## Arabidopsis thaliana TIM8 – Mitochondrial import inner membrane translocase subunit TIM8

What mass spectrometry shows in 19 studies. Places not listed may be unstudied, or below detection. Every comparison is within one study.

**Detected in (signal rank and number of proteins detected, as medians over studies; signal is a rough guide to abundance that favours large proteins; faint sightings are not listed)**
cell suspension culture | #560 of 4800 (1 study)
dry seed | #850 of 2800 (1 study)
cultured cells | #1200 of 5100 (2 studies, 630 to 1700)
leaf | #1500 of 3100 (2 studies, 1500 to 1600)
embryo | #1200 of 1900 (1 study)
seedling | #2300 of 5000 (4 studies, 1400 to 2900)
seed | #3400 of 7800 (1 study)
root | #3700 of 7800 (2 studies, 3100 to 4300)

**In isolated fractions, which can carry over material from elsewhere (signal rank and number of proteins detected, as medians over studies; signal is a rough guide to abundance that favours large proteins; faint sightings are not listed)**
cell suspension culture, soluble fraction | #380 of 6000 (1 study)

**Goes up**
lincomycin vs untreated, in Col-0 [6-day-old Arabidopsis thaliana Col-0 seedlings]: 6.6-fold (n=3)
lincomycin vs untreated, in gun1-102 mutant [6-day-old Arabidopsis thaliana gun1-102 mutant seedlings]: 4.4-fold (n=3)

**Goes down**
snap33-1 mutant vs wild type [12-day-old Arabidopsis thaliana seedlings]: 3.9-fold (n=3)
light-grown vs dark-grown [Arabidopsis thaliana cell suspension cultures]: 1.9-fold (n=4)
carbon starvation vs control with carbon [Arabidopsis thaliana Col-0 plants]: 2.9-fold (n=4)
nitrogen starvation vs control with nitrogen [Arabidopsis thaliana Col-0 plants]: 1.9-fold (n=4)
carbon starvation vs control with carbon, in atg5 knockout [Arabidopsis thaliana plants]: 1.7-fold (n=4)
carbon starvation vs control with carbon, in atg7 knockout [Arabidopsis thaliana plants]: 2-fold (n=4)
carbon starvation vs control with carbon, in atg8 nine-gene mutant [Arabidopsis thaliana plants]: 1.5-fold (n=4)

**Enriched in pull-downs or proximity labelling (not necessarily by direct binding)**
MTF BirA mitochondrial pull-down vs wild-type control pull-down [streptavidin pull-downs of mitochondria from Arabidopsis thaliana root cell cultures]: 2.3-fold (n=3)
mRACE pull-down of MTF-labelled mitochondria vs wild-type negative control, root cultures [mRACE affinity purifications from Arabidopsis thaliana root cultures]: 2.3-fold (n=3)
SWP73B-YFP pull-down vs YFP-only control [anti-GFP pull-downs from three-week-old Arabidopsis thaliana plants]: 31-fold (n=6)